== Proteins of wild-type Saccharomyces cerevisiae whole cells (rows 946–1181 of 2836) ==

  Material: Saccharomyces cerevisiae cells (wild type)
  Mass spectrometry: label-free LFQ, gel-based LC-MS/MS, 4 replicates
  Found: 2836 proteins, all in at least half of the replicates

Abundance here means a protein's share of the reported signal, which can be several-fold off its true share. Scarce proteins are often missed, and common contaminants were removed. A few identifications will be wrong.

946. MSC1, Meiotic sister chromatid recombination protein 1 [Q03104] [90 ppm]
947. USO1, Intracellular protein transport protein USO1 [P25386] [90 ppm]
948. ELP2, Elongator complex protein 2 [P42935] [90 ppm]
949. NMD3, 60S ribosomal export protein NMD3 [P38861] [90 ppm]
950. NUP145, Nucleoporin NUP145 [P49687] [89 ppm]
951. MCA1, Metacaspase-1 [Q08601] [89 ppm]
952. SEC66, Translocation protein SEC66 [P33754] [89 ppm]
953. SKI8, Antiviral protein SKI8 [Q02793] [89 ppm]
954. EPS1, ER-retained PMA1-suppressing protein 1 [P40557] [89 ppm]
955. ARG1, Argininosuccinate synthase [P22768] [89 ppm]
956. EMI2, Putative glucokinase-2 [Q04409] [89 ppm]
957. MDM38, Mitochondrial distribution and morphology protein 38 [Q08179] [89 ppm]
958. NOP12, Nucleolar protein 12 [Q08208] [88 ppm]
959. ALB1, Ribosome biogenesis protein ALB1 [P47019] [88 ppm]
960. NOP14, Nucleolar complex protein 14 [Q99207] [88 ppm]
961. POL5, rDNA transcriptional regulator POL5 [P39985] [88 ppm]
962. RPO26, DNA-directed RNA polymerases I, II, and III subunit RPABC2 [P20435] [88 ppm]
963. ERG3, Delta(7)-sterol 5(6)-desaturase ERG3 [P32353] [88 ppm]
964. ALD2, Aldehyde dehydrogenase [NAD(P)+] 1 [P47771] [88 ppm]
965. FPR4, FK506-binding protein 4 [Q06205] [87 ppm]
966. TY1B-BL, Transposon Ty1-BL Gag-Pol polyprotein [Q12490] [87 ppm]
967. GIR2, Protein GIR2 [Q03768] [87 ppm]
968. GCY1, Glycerol 2-dehydrogenase (NADP(+)) [P14065] [87 ppm]
969. SLC1, 1-acyl-sn-glycerol-3-phosphate acyltransferase [P33333] [87 ppm]
970. VID27, Vacuolar import and degradation protein 27 [P40157] [87 ppm]
971. BLM10, Proteasome activator BLM10 [P43583] [87 ppm]
972. MAK21, Ribosome biogenesis protein MAK21 [Q12176] [87 ppm]
973. ERO1, Endoplasmic oxidoreductin-1 [Q03103] [86 ppm]
974. TOM71, Protein TOM71 [P38825] [86 ppm]
975. NFS1, Cysteine desulfurase, mitochondrial [P25374] [86 ppm]
976. EMW1, Essential for maintenance of the cell wall protein 1 [P42842] [86 ppm]
977. SUR2, Sphingolipid C4-hydroxylase SUR2 [P38992] [86 ppm]
978. DOA1, Protein DOA1 [P36037] [86 ppm]
979. SSH1, Sec sixty-one protein homolog [P38353] [86 ppm]
980. MRD1, Multiple RNA-binding domain-containing protein 1 [Q06106] [86 ppm]
981. NAN1, NET1-associated nuclear protein 1 [Q02931] [85 ppm]
982. TUM1, Thiosulfate sulfurtransferase TUM1 [Q08686] [85 ppm]
983. KTR3, Probable mannosyltransferase KTR3 [P38130] [85 ppm]
984. TOP2, DNA topoisomerase 2 [P06786] [85 ppm]
985. ENP2, Ribosome biogenesis protein ENP2 [P48234] [85 ppm]
986. GRE2, NADPH-dependent methylglyoxal reductase GRE2 [Q12068] [85 ppm]
987. HAM1, Inosine triphosphate pyrophosphatase [P47119] [85 ppm]
988. PTC2, Protein phosphatase 2C homolog 2 [P39966] [85 ppm]
989. SHB17, Sedoheptulose 1,7-bisphosphatase [P36136] [85 ppm]
990. RPC82, DNA-directed RNA polymerase III subunit RPC3 [P32349] [84 ppm]
991. SKI2, Antiviral helicase SKI2 [P35207] [84 ppm]
992. ACP1, Acyl carrier protein, mitochondrial [P32463] [84 ppm]
993. DUS3, tRNA-dihydrouridine(47) synthase [NAD(P)(+)] [Q06053] [84 ppm]
994. CIR2, Probable electron transfer flavoprotein-ubiquinone oxidoreductase, mitochondrial [Q08822] [84 ppm]
995. NHP2, H/ACA ribonucleoprotein complex subunit NHP2 [P32495] [84 ppm]
996. RRP1, Ribosomal RNA-processing protein 1 [P35178] [84 ppm]
997. CET1, mRNA-capping enzyme subunit beta [O13297] [84 ppm]
998. IMH1, Golgin IMH1 [Q06704] [83 ppm]
999. GCD6, Translation initiation factor eIF2B subunit epsilon [P32501] [83 ppm]
1000. DRE2, Fe-S cluster assembly protein DRE2 [P36152] [83 ppm]
1001. YGL039W, Putative uncharacterized oxidoreductase YGL039W [P53183] [83 ppm]
1002. THO1, Protein THO1 [P40040] [83 ppm]
1003. YLR419W, Putative ATP-dependent RNA helicase YLR419W [Q06698] [83 ppm]
1004. SSO2, Protein SSO2 [P39926] [83 ppm]
1005. UTP8, U3 small nucleolar RNA-associated protein 8 [P53276] [82 ppm]
1006. SPE2, S-adenosylmethionine decarboxylase proenzyme [P21182] [82 ppm]
1007. RCK2, Serine/threonine-protein kinase RCK2 [P38623] [82 ppm]
1008. MEF1, Elongation factor G, mitochondrial [P25039] [82 ppm]
1009. BRE5, UBP3-associated protein BRE5 [P53741] [81 ppm]
1010. PRX1, Peroxiredoxin PRX1, mitochondrial [P34227] [81 ppm]
1011. SMC1, Structural maintenance of chromosomes protein 1 [P32908] [81 ppm]
1012. GTT1, Glutathione S-transferase 1 [P40582] [80 ppm]
1013. SYP1, Suppressor of yeast profilin deletion [P25623] [80 ppm]
1014. MCM6, DNA replication licensing factor MCM6 [P53091] [80 ppm]
1015. LOC1, 60S ribosomal subunit assembly/export protein LOC1 [P43586] [80 ppm]
1016. RTG2, Retrograde regulation protein 2 [P32608] [80 ppm]
1017. YFR006W, Uncharacterized peptidase YFR006W [P43590] [80 ppm]
1018. MNN11, Probable alpha-1,6-mannosyltransferase MNN11 [P46985] [80 ppm]
1019. IFA38, Very-long-chain 3-oxoacyl-CoA reductase [P38286] [79 ppm]
1020. ERG12, Mevalonate kinase [P07277] [79 ppm]
1021. MTR10, mRNA transport regulator MTR10 [Q99189] [79 ppm]
1022. CYM1, Presequence protease, mitochondrial [P32898] [78 ppm]
1023. APL5, AP-3 complex subunit delta [Q08951] [78 ppm]
1024. AIM2, Protein AIM2 [P39721] [78 ppm]
1025. RET1, DNA-directed RNA polymerase III subunit RPC2 [P22276] [77 ppm]
1026. PAN6, Pantoate--beta-alanine ligase [P40459] [77 ppm]
1027. TDA3, Putative oxidoreductase TDA3 [P38758] [77 ppm]
1028. CNS1, Hsp70/Hsp90 co-chaperone CNS1 [P33313] [76 ppm]
1029. SMT3, Ubiquitin-like protein SMT3 [Q12306] [76 ppm]
1030. ATG27, Autophagy-related protein 27 [P46989] [76 ppm]
1031. CDC10, Cell division control protein 10 [P25342] [76 ppm]
1032. MRPL8, Large ribosomal subunit protein bL17m [P22353] [76 ppm]
1033. HIS5, Histidinol-phosphate aminotransferase [P07172] [76 ppm]
1034. YPR063C, Uncharacterized protein YPR063C [Q12160] [76 ppm]
1035. MSN5, Protein MSN5 [P52918] [76 ppm]
1036. SPA2, Protein SPA2 [P23201] [75 ppm]
1037. FES1, Hsp70 nucleotide exchange factor FES1 [P38260] [75 ppm]
1038. TRM8, tRNA (guanine-N(7)-)-methyltransferase [Q12009] [75 ppm]
1039. RSC9, Chromatin structure-remodeling complex subunit RSC9 [Q03124] [75 ppm]
1040. DID2, Vacuolar protein-sorting-associated protein 46 [P69771] [75 ppm]
1041. SOP4, Protein SOP4 [P39543] [75 ppm]
1042. PRB1, Cerevisin [P09232] [75 ppm]
1043. NOP16, Nucleolar protein 16 [P40007] [74 ppm]
1044. NAM7, ATP-dependent helicase NAM7 [P30771] [74 ppm]
1045. YNL108C, Uncharacterized protein YNL108C [P53929] [74 ppm]
1046. VPS4, Vacuolar protein sorting-associated protein 4 [P52917] [74 ppm]
1047. ARC18, Actin-related protein 2/3 complex subunit 3 [Q05933] [74 ppm]
1048. FAA3, Long-chain-fatty-acid--CoA ligase 3 [P39002] [74 ppm]
1049. YBR053C, Uncharacterized protein YBR053C [P38235] [73 ppm]
1050. SDS22, Protein phosphatase 1 regulatory subunit SDS22 [P36047] [73 ppm]
1051. YDL086W, Putative carboxymethylenebutenolidase [Q07505] [73 ppm]
1052. PMT1, Dolichyl-phosphate-mannose--protein mannosyltransferase 1 [P33775] [73 ppm]
1053. CHO2, Phosphatidylethanolamine N-methyltransferase [P05374] [73 ppm]
1054. SNC2, Synaptobrevin homolog 2 [P33328] [73 ppm]
1055. PFY1, Profilin [P07274] [72 ppm]
1056. MAS2, Mitochondrial-processing peptidase subunit alpha [P11914] [72 ppm]
1057. YSA1, ADP-ribose pyrophosphatase [Q01976] [72 ppm]
1058. IPI3, Pre-rRNA-processing protein IPI3 [P53877] [72 ppm]
1059. SIN3, Transcriptional regulatory protein SIN3 [P22579] [72 ppm]
1060. DDI1, DNA damage-inducible protein 1 [P40087] [72 ppm]
1061. CAF20, Cap-associated protein CAF20 [P12962] [72 ppm]
1062. TFG1, Transcription initiation factor IIF subunit alpha [P41895] [72 ppm]
1063. YLR257W, Uncharacterized protein YLR257W [Q06146] [71 ppm]
1064. ACH1, Acetyl-CoA hydrolase [P32316] [71 ppm]
1065. SDO1, Ribosome maturation protein SDO1 [Q07953] [71 ppm]
1066. YBL028C, UPF0642 protein YBL028C [P38202] [71 ppm]
1067. MRS6, Rab proteins geranylgeranyltransferase component A [P32864] [70 ppm]
1068. MET12, Methylenetetrahydrofolate reductase 1 [P46151] [70 ppm]
1069. MKT1, Post-transcriptional regulator MKT1 [P40850] [70 ppm]
1070. SKP1, Suppressor of kinetochore protein 1 [P52286] [70 ppm]
1071. INP53, Polyphosphatidylinositol phosphatase INP53 [Q12271] [70 ppm]
1072. PAF1, RNA polymerase II-associated protein 1 [P38351] [70 ppm]
1073. YOR283W, Broad-specificity phosphatase YOR283W [Q12040] [70 ppm]
1074. TRP4, Anthranilate phosphoribosyltransferase [P07285] [70 ppm]
1075. EUG1, Protein disulfide-isomerase EUG1 [P32474] [70 ppm]
1076. RBK1, Ribokinase [P25332] [70 ppm]
1077. ERG4, Delta(24(24(1)))-sterol reductase ERG4 [P25340] [69 ppm]
1078. ISN1, IMP-specific 5'-nucleotidase 1 [Q99312] [69 ppm]
1079. SED5, Integral membrane protein SED5 [Q01590] [69 ppm]
1080. RRP14, Ribosomal RNA-processing protein 14 [P36080] [69 ppm]
1081. THO2, THO complex subunit 2 [P53552] [69 ppm]
1082. RRB1, Ribosome assembly protein RRB1 [Q04225] [69 ppm]
1083. CMK2, Calcium/calmodulin-dependent protein kinase II [P22517] [68 ppm]
1084. DPL1, Sphingosine-1-phosphate lyase [Q05567] [68 ppm]
1085. RAP1, DNA-binding protein RAP1 [P11938] [68 ppm]
1086. NMA111, Pro-apoptotic serine protease NMA111 [P53920] [68 ppm]
1087. FSF1, Sideroflexin FSF1 [Q12029] [68 ppm]
1088. RRP7, Ribosomal RNA-processing protein 7 [P25368] [68 ppm]
1089. TRM11, tRNA (guanine(10)-N(2))-methyltransferase [Q12463] [68 ppm]
1090. CDC73, Cell division control protein 73 [Q06697] [67 ppm]
1091. DCP2, m7GpppN-mRNA hydrolase [P53550] [67 ppm]
1092. NNT1, Protein N-terminal and lysine N-methyltransferase EFM7 [Q05874] [67 ppm]
1093. YKR018C, IML2-like protein YKR018C [P36114] [67 ppm]
1094. ECM14, Inactive metallocarboxypeptidase ECM14 [P38836] [67 ppm]
1095. AOS1, DNA damage tolerance protein RHC31 [Q06624] [67 ppm]
1096. SNF4, 5'-AMP-activated protein kinase subunit gamma [P12904] [67 ppm]
1097. CEX1, Cytoplasmic export protein 1 [Q12453] [67 ppm]
1098. DST1, Transcription elongation factor S-II [P07273] [67 ppm]
1099. NTH1, Cytosolic neutral trehalase [P32356] [67 ppm]
1100. YIM1, Protein YIM1 [P28625] [67 ppm]
1101. RRP6, Exosome complex exonuclease RRP6 [Q12149] [67 ppm]
1102. MET10, Sulfite reductase [NADPH] flavoprotein component [P39692] [67 ppm]
1103. BRO1, Vacuolar-sorting protein BRO1 [P48582] [66 ppm]
1104. BMS1, Ribosome biogenesis protein BMS1 [Q08965] [66 ppm]
1105. RIX1, Pre-rRNA-processing protein RIX1 [P38883] [66 ppm]
1106. RFA2, Replication factor A protein 2 [P26754] [66 ppm]
1107. RIF1, Telomere length regulator protein RIF1 [P29539] [66 ppm]
1108. UBP15, Ubiquitin carboxyl-terminal hydrolase 15 [P50101] [66 ppm]
1109. TAF12, SAGA complex/transcription factor TFIID complex subunit TAF12 [Q03761] [66 ppm]
1110. IXR1, Intrastrand cross-link recognition protein [P33417] [66 ppm]
1111. RPT3, 26S proteasome regulatory subunit 6B homolog [P33298] [66 ppm]
1112. IST2, Increased sodium tolerance protein 2 [P38250] [66 ppm]
1113. TFG2, Transcription initiation factor IIF subunit beta [P41896] [66 ppm]
1114. NOB1, 20S-pre-rRNA D-site endonuclease NOB1 [Q08444] [65 ppm]
1115. CCA1, CCA tRNA nucleotidyltransferase, mitochondrial [P21269] [65 ppm]
1116. FMP52, Protein FMP52, mitochondrial [P40008] [65 ppm]
1117. CDC11, Cell division control protein 11 [P32458] [65 ppm]
1118. MET14, Adenylyl-sulfate kinase [Q02196] [65 ppm]
1119. KTR4, Probable mannosyltransferase KTR4 [P38131] [65 ppm]
1120. NUP57, Nucleoporin NUP57 [P48837] [65 ppm]
1121. DRS1, ATP-dependent RNA helicase DRS1 [P32892] [65 ppm]
1122. RPC53, DNA-directed RNA polymerase III subunit RPC4 [P25441] [65 ppm]
1123. MRPL3, Large ribosomal subunit protein mL44 [P36516] [65 ppm]
1124. PSP2, Protein PSP2 [P50109] [65 ppm]
1125. MSH2, DNA mismatch repair protein MSH2 [P25847] [65 ppm]
1126. MAK5, ATP-dependent RNA helicase MAK5 [P38112] [65 ppm]
1127. ANP1, Mannan polymerase II complex ANP1 subunit [P32629] [64 ppm]
1128. YER134C, Putative magnesium-dependent phosphatase YER134C [P40081] [64 ppm]
1129. SVL3, Styryl dye vacuolar localization protein 3 [Q03088] [64 ppm]
1130. LSM7, LSM complex subunit LSM7 [P53905] [64 ppm]
1131. GLC7, Serine/threonine-protein phosphatase PP1-2 [P32598] [64 ppm]
1132. RIA1, Ribosome assembly protein 1 [P53893] [64 ppm]
1133. NOP10, H/ACA ribonucleoprotein complex subunit NOP10 [Q6Q547] [63 ppm]
1134. YRB2, Ran-specific GTPase-activating protein 2 [P40517] [63 ppm]
1135. UTR4, Enolase-phosphatase E1 [P32626] [63 ppm]
1136. NAB3, Nuclear polyadenylated RNA-binding protein 3 [P38996] [63 ppm]
1137. YBR056W, Uncharacterized glycosyl hydrolase YBR056W [P38081] [63 ppm]
1138. YAR1, Ankyrin repeat-containing protein YAR1 [P46683] [63 ppm]
1139. PHO85, Cyclin-dependent protein kinase PHO85 [P17157] [63 ppm]
1140. ECT1, Ethanolamine-phosphate cytidylyltransferase [P33412] [63 ppm]
1141. HBS1, Elongation factor 1 alpha-like protein [P32769] [63 ppm]
1142. GIN4, Serine/threonine-protein kinase GIN4 [Q12263] [63 ppm]
1143. DYN2, Dynein light chain 1, cytoplasmic [Q02647] [63 ppm]
1144. FTR1, Plasma membrane iron permease [P40088] [62 ppm]
1145. SCS7, Ceramide very long chain fatty acid hydroxylase SCS7 [Q03529] [62 ppm]
1146. RSP5, E3 ubiquitin-protein ligase RSP5 [P39940] [62 ppm]
1147. HFD1, Fatty aldehyde dehydrogenase HFD1 [Q04458] [62 ppm]
1148. ASF1, Histone chaperone ASF1 [P32447] [62 ppm]
1149. MCM3, DNA replication licensing factor MCM3 [P24279] [62 ppm]
1150. NRD1, Protein NRD1 [P53617] [62 ppm]
1151. RCF2, Respiratory supercomplex factor 2, mitochondrial [P53721] [62 ppm]
1152. SBH1, Protein transport protein SBH1 [P52870] [62 ppm]
1153. TRM2, tRNA (uracil(54)-C(5))-methyltransferase [P33753] [62 ppm]
1154. ARC40, Actin-related protein 2/3 complex subunit 1 [P38328] [62 ppm]
1155. YPR172W, Pyridoxamine 5'-phosphate oxidase homolog [Q06608] [62 ppm]
1156. GCD1, Translation initiation factor eIF2B subunit gamma [P09032] [62 ppm]
1157. LSB1, LAS seventeen-binding protein 1 [P53281] [61 ppm]
1158. FAT1, Very long-chain fatty acid transport protein [P38225] [61 ppm]
1159. GIS2, Zinc finger protein GIS2 [P53849] [61 ppm]
1160. TRM44, tRNA (uracil-O(2)-)-methyltransferase [Q02648] [61 ppm]
1161. TUB3, Tubulin alpha-3 chain [P09734] [61 ppm]
1162. PRM15, Phosphoribomutase [Q03262] [61 ppm]
1163. RPB11, DNA-directed RNA polymerase II subunit RPB11 [P38902] [61 ppm]
1164. ENT3, Epsin-3 [P47160] [61 ppm]
1165. PRE4, Proteasome subunit beta type-7 [P30657] [61 ppm]
1166. TRM112, Multifunctional methyltransferase subunit TRM112 [P53738] [61 ppm]
1167. MRPL22, Large ribosomal subunit protein uL22m [P53881] [61 ppm]
1168. CMP2, Serine/threonine-protein phosphatase 2B catalytic subunit A2 [P14747] [61 ppm]
1169. CHS5, Chitin biosynthesis protein CHS5 [Q12114] [61 ppm]
1170. YPT32, GTP-binding protein YPT32/YPT11 [P51996] [61 ppm]
1171. UTP21, U3 small nucleolar RNA-associated protein 21 [Q06078] [60 ppm]
1172. MLP2, Protein MLP2 [P40457] [60 ppm]
1173. ARE2, Sterol O-acyltransferase 2 [P53629] [60 ppm]
1174. NUP192, Nucleoporin NUP192 [P47054] [60 ppm]
1175. DIP2, U3 small nucleolar RNA-associated protein 12 [Q12220] [60 ppm]
1176. KAP104, Importin subunit beta-2 [P38217] [59 ppm]
1177. PBP4, Protein PBP4 [Q07362] [59 ppm]
1178. MAS1, Mitochondrial-processing peptidase subunit beta [P10507] [59 ppm]
1179. ZTA1, Probable quinone oxidoreductase [P38230] [59 ppm]
1180. PTC3, Protein phosphatase 2C homolog 3 [P34221] [59 ppm]
1181. MPP10, U3 small nucleolar RNA-associated protein MPP10 [P47083] [59 ppm]